**Rcor3, REST corepressor 3 in Rattus norvegicus [A0A8I5YCF9]**

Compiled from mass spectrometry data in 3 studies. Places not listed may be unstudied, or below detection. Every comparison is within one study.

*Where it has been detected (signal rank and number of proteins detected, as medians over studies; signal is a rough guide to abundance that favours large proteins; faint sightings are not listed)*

- INS-1E cells; #2200 of 10000 (1 study)
- bone marrow mesenchymal stromal cells; #4100 of 7300 (1 study)

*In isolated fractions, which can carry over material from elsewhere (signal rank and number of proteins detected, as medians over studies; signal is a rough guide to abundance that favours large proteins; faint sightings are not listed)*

- INS-1E cells, nucleus; #1000 of 9300 (1 study)
- INS-1E cells, membranes; #1600 of 9300 (1 study)

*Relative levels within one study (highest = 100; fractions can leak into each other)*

- fractions of INS-1E cells: nucleus 100, membranes 43, whole 29, cytoplasm 8

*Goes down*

- rat INS-1E insulinoma cells | thapsigargin 200 nM (24 h) vs untreated | 1.3× (n=2)

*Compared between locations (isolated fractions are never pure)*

- Rattus norvegicus INS-1E cells | cytoplasm vs total lysate | 4.8× lower (n=3)
- Rattus norvegicus INS-1E cells | nucleus vs total lysate | 3.3× higher (n=3)